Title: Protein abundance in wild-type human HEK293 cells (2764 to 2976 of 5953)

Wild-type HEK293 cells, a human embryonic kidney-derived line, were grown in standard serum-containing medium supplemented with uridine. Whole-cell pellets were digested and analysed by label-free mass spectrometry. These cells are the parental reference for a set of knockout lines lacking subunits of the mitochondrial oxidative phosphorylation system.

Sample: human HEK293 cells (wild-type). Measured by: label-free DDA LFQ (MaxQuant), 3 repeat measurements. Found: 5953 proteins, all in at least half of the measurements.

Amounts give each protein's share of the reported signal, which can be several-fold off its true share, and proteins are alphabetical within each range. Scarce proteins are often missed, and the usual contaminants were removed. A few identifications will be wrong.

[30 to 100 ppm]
* AAGAB (Alpha- and gamma-adaptin-binding protein p34)
* ABCB10 (ATP-binding cassette sub-family B member 10, mitochondrial)
* ACAA1 (3-ketoacyl-CoA thiolase, peroxisomal)
* ACBD5 (Acyl-CoA-binding domain-containing protein 5)
* ADD2 (Beta-adducin)
* ADPRS (ADP-ribosylhydrolase ARH3)
* AGL (Glycogen debranching enzyme)
* ALDH16A1 (Aldehyde dehydrogenase family 16 member A1)
* ANAPC7 (Anaphase-promoting complex subunit 7)
* ANXA4 (Annexin A4)
* AP1S2 (AP-1 complex subunit sigma-2)
* AP3S1 (AP-3 complex subunit sigma-1)
* ARFIP1 (Arfaptin-1)
* ARL2 (ADP-ribosylation factor-like protein 2)
* ARL2BP (ADP-ribosylation factor-like protein 2-binding protein)
* ARL6IP4 (ADP-ribosylation factor-like protein 6-interacting protein 4)
* ARMT1 (Damage-control phosphatase ARMT1)
* ARPP19 (cAMP-regulated phosphoprotein 19)
* ATL2 (Atlastin-2)
* BCKDHB (2-oxoisovalerate dehydrogenase subunit beta, mitochondrial)
* BCL2L13 (Bcl-2-like protein 13)
* BROX (BRO1 domain-containing protein BROX)
* C6orf120 (UPF0669 protein C6orf120)
* CA8 (Carbonic anhydrase-related protein)
* CADM4 (Cell adhesion molecule 4)
* CBX8 (Chromobox protein homolog 8)
* CCDC51 (Mitochondrial potassium channel)
* CCNB1 (G2/mitotic-specific cyclin-B1)
* CD151 (CD151 antigen)
* CDC27 (Cell division cycle protein 27 homolog)
* CDK2AP1 (Cyclin-dependent kinase 2-associated protein 1)
* CDKAL1 (Threonylcarbamoyladenosine tRNA methylthiotransferase)
* CIAO1 (Probable cytosolic iron-sulfur protein assembly protein CIAO1)
* CNOT9 (CCR4-NOT transcription complex subunit 9)
* COMMD8 (COMM domain-containing protein 8)
* CRABP1 (Cellular retinoic acid-binding protein 1)
* CREB1 (Cyclic AMP-responsive element-binding protein 1)
* DCTN4 (Dynactin subunit 4)
* DDX49 (Probable ATP-dependent RNA helicase DDX49)
* DDX51 (ATP-dependent RNA helicase DDX51)
* DHTKD1 (2-oxoadipate dehydrogenase complex component E1)
* DHX37 (Probable ATP-dependent RNA helicase DHX37)
* DHX38 (Pre-mRNA-splicing factor ATP-dependent RNA helicase PRP16)
* DIS3 (Exosome complex exonuclease RRP44)
* DNAJC5 (DnaJ homolog subfamily C member 5)
* DRG2 (Developmentally-regulated GTP-binding protein 2)
* DUSP3 (Dual specificity protein phosphatase 3)
* DYNLL2 (Dynein light chain 2, cytoplasmic)
* EFHD2 (EF-hand domain-containing protein D2)
* EHD4 (EH domain-containing protein 4)
* ELMOD2 (ELMO domain-containing protein 2)
* ENPP4 (Bis(5'-adenosyl)-triphosphatase ENPP4)
* EPS15 (Epidermal growth factor receptor substrate 15)
* ERMP1 (Endoplasmic reticulum metallopeptidase 1)
* ESYT2 (Extended synaptotagmin-2)
* ETFDH (Electron transfer flavoprotein-ubiquinone oxidoreductase, mitochondrial)
* EXOC7 (Exocyst complex component 7)
* FANCD2 (Fanconi anemia group D2 protein)
* FDX1 (Adrenodoxin, mitochondrial)
* FN3KRP (Ketosamine-3-kinase)
* FNTA (Protein farnesyltransferase/geranylgeranyltransferase type-1 subunit alpha)
* FSAF1 (40S small subunit processome assembly factor 1)
* FTH1 (Ferritin heavy chain)
* FUNDC2 (FUN14 domain-containing protein 2)
* GABARAP (Gamma-aminobutyric acid receptor-associated protein)
* GALM (Galactose mutarotase)
* GBA1 (Lysosomal acid glucosylceramidase)
* GGCX (Vitamin K-dependent gamma-carboxylase)
* GOPC (Golgi-associated PDZ and coiled-coil motif-containing protein)
* GPATCH1 (G patch domain-containing protein 1)
* GSK3B (Glycogen synthase kinase-3 beta)
* GTF2F2 (General transcription factor IIF subunit 2)
* GTF3C2 (General transcription factor 3C polypeptide 2)
* GTF3C3 (General transcription factor 3C polypeptide 3)
* HABP2 (Factor VII-activating protease)
* HAX1 (HCLS1-associated protein X-1)
* HMGCL (Hydroxymethylglutaryl-CoA lyase, mitochondrial)
* HS2ST1 (Heparan sulfate 2-O-sulfotransferase 1)
* HTATSF1 (17S U2 SnRNP complex component HTATSF1)
* HTRA2 (Serine protease HTRA2, mitochondrial)
* IFITM3 (Interferon-induced transmembrane protein 3)
* IFT25 (Intraflagellar transport protein 25 homolog)
* IFT27 (Intraflagellar transport protein 27 homolog)
* IMPA1 (Inositol monophosphatase 1)
* IRF2BP1 (Interferon regulatory factor 2-binding protein 1)
* ITGA2 (Integrin alpha-2)
* ITPR3 (Inositol 1,4,5-trisphosphate-gated calcium channel ITPR3)
* JMJD6 (Bifunctional arginine demethylase and lysyl-hydroxylase JMJD6)
* KDM2A (Lysine-specific demethylase 2A)
* KIF11 (Kinesin-like protein KIF11)
* KIF22 (Kinesin-like protein KIF22)
* KIF2A (Kinesin-like protein KIF2A)
* KIF4A (Chromosome-associated kinesin KIF4A)
* LAMB1 (Laminin subunit beta-1)
* LANCL1 (Glutathione S-transferase LANCL1)
* LRRC1 (Leucine-rich repeat-containing protein 1)
* LRRC41 (Leucine-rich repeat-containing protein 41)
* LRWD1 (Leucine-rich repeat and WD repeat-containing protein 1)
* LSM1 (U6 snRNA-associated Sm-like protein LSm1)
* MAP4K4 (Mitogen-activated protein kinase kinase kinase kinase 4)
* MBNL1 (Muscleblind-like protein 1)
* MBOAT7 (Membrane-bound acylglycerophosphatidylinositol O-acyltransferase MBOAT7)
* MFGE8 (Lactadherin)
* MINPP1 (Multiple inositol polyphosphate phosphatase 1)
* MLLT11 (Protein AF1q)
* MOB4 (MOB-like protein phocein)
* MRPL42 (Large ribosomal subunit protein mL42)
* MRPS10 (Small ribosomal subunit protein uS10m)
* MRPS24 (Small ribosomal subunit protein uS3m)
* MTIF2 (Translation initiation factor IF-2, mitochondrial)
* NAA35 (N-alpha-acetyltransferase 35, NatC auxiliary subunit)
* NDUFAF1 (Complex I intermediate-associated protein 30, mitochondrial)
* NHERF2 (Na(+)/H(+) exchange regulatory cofactor NHE-RF2)
* NIPBL (Nipped-B-like protein)
* NIT2 (Omega-amidase NIT2)
* NRM (Nurim)
* NSD3 (Histone-lysine N-methyltransferase NSD3)
* NSUN4 (5-cytosine rRNA methyltransferase NSUN4)
* NT5C3A (Cytosolic 5'-nucleotidase 3A)
* NUBPL (Iron-sulfur cluster transfer protein NUBPL)
* OGFOD1 (Prolyl 3-hydroxylase OGFOD1)
* OGFR (Opioid growth factor receptor)
* ORC4 (Origin recognition complex subunit 4)
* OXSR1 (Serine/threonine-protein kinase OSR1)
* PDRG1 (p53 and DNA damage-regulated protein 1)
* PDXDC1 (Pyridoxal-dependent decarboxylase domain-containing protein 1)
* PELO (Protein pelota homolog)
* PEX19 (Peroxisomal biogenesis factor 19)
* PHAX (Phosphorylated adapter RNA export protein)
* PHC2 (Polyhomeotic-like protein 2)
* PHF14 (PHD finger protein 14)
* PHF3 (PHD finger protein 3)
* PI4K2A (Phosphatidylinositol 4-kinase type 2-alpha)
* PIGT (GPI-anchor transamidase component PIGT)
* PIP4K2C (Phosphatidylinositol 5-phosphate 4-kinase type-2 gamma)
* PLOD3 (Multifunctional procollagen lysine hydroxylase and glycosyltransferase LH3)
* POLR1F (DNA-directed RNA polymerase I subunit RPA43)
* PPP6R3 (Serine/threonine-protein phosphatase 6 regulatory subunit 3)
* PRPSAP1 (Phosphoribosyl pyrophosphate synthase-associated protein 1)
* PTPN2 (Tyrosine-protein phosphatase non-receptor type 2)
* PTTG1IP (Pituitary tumor-transforming gene 1 protein-interacting protein)
* RAB35 (Ras-related protein Rab-35)
* RAB4A (Ras-related protein Rab-4A)
* RBBP9 (Serine hydrolase RBBP9)
* RLIG1 (RNA ligase 1)
* RPIA (Ribose-5-phosphate isomerase)
* RPS6KB1 (Ribosomal protein S6 kinase beta-1)
* RRAS2 (Ras-related protein R-Ras2)
* RRP36 (Ribosomal RNA processing protein 36 homolog)
* SAMD4B (Protein Smaug homolog 2)
* SART3 (Spliceosome associated factor 3, U4/U6 recycling protein)
* SCAF8 (SR-related and CTD-associated factor 8)
* SCML2 (Sex comb on midleg-like protein 2)
* SCYL1 (N-terminal kinase-like protein)
* SDE2 (Splicing regulator SDE2)
* SEC23B (Protein transport protein Sec23B)
* SELENOF (Selenoprotein F)
* SFSWAP (Splicing factor, suppressor of white-apricot homolog)
* SH3BGRL (Adapter SH3BGRL)
* SHPK (Sedoheptulokinase)
* SHPRH (E3 ubiquitin-protein ligase SHPRH)
* SIGMAR1 (Sigma non-opioid intracellular receptor 1)
* SLC25A12 (Electrogenic aspartate/glutamate antiporter SLC25A12, mitochondrial)
* SLC25A17 (Peroxisomal membrane protein PMP34)
* SLC30A5 (Proton-coupled zinc antiporter SLC30A5)
* SLC5A6 (Sodium-dependent multivitamin transporter)
* SLC7A1 (High affinity cationic amino acid transporter 1)
* SLX9 (Ribosome biogenesis protein SLX9 homolog)
* SMAD4 (Mothers against decapentaplegic homolog 4)
* SMARCA1 (SWI/SNF-related matrix-associated actin-dependent regulator of chromatin subfamily A member 1)
* SMIM12 (Small integral membrane protein 12)
* SNCA (Alpha-synuclein)
* SNTB1 (Beta-1-syntrophin)
* SPART (Spartin)
* SRSF12 (Serine/arginine-rich splicing factor 12)
* STAT3 (Signal transducer and activator of transcription 3)
* STK4 (Serine/threonine-protein kinase 4)
* STX18 (Syntaxin-18)
* SUMF2 (Inactive C-alpha-formylglycine-generating enzyme 2)
* SUN1 (SUN domain-containing protein 1)
* SVIP (Small VCP/p97-interacting protein)
* SYF2 (Pre-mRNA-splicing factor SYF2)
* TAF10 (Transcription initiation factor TFIID subunit 10)
* TBL1XR1 (F-box-like/WD repeat-containing protein TBL1XR1)
* TERF2 (Telomeric repeat-binding factor 2)
* TIMELESS (Protein timeless homolog)
* TIMM17B (Mitochondrial import inner membrane translocase subunit Tim17-B)
* TIMM29 (Mitochondrial import inner membrane translocase subunit Tim29)
* TMEM201 (Transmembrane protein 201)
* TMEM59 (Transmembrane protein 59)
* TMEM9 (Proton-transporting V-type ATPase complex assembly regulator TMEM9)
* TNPO3 (Transportin-3)
* TOPBP1 (DNA topoisomerase 2-binding protein 1)
* TP53BP1 (TP53-binding protein 1)
* TPMT (Thiopurine S-methyltransferase)
* TRIM26 (Tripartite motif-containing protein 26)
* TRMT6 (tRNA (adenine(58)-N(1))-methyltransferase non-catalytic subunit TRM6)
* TRRAP (Transformation/transcription domain-associated protein)
* TRUB1 (Pseudouridylate synthase TRUB1)
* TSG101 (Tumor susceptibility gene 101 protein)
* TSPYL1 (Testis-specific Y-encoded-like protein 1)
* TTC4 (Tetratricopeptide repeat protein 4)
* TYK2 (Non-receptor tyrosine-protein kinase TYK2)
* UBE2V2 (Ubiquitin-conjugating enzyme E2 variant 2)
* UCHL3 (Ubiquitin carboxyl-terminal hydrolase isozyme L3)
* VAC14 (Protein VAC14 homolog)
* WDR44 (WD repeat-containing protein 44)
* WDR6 (tRNA (34-2'-O)-methyltransferase regulator WDR6)
* XPNPEP3 (Xaa-Pro aminopeptidase 3)
* YTHDC2 (3'-5' RNA helicase YTHDC2)
* YY1 (Transcriptional repressor protein YY1)
* ZC3H13 (Zinc finger CCCH domain-containing protein 13)
* ZNF646 (Zinc finger protein 646)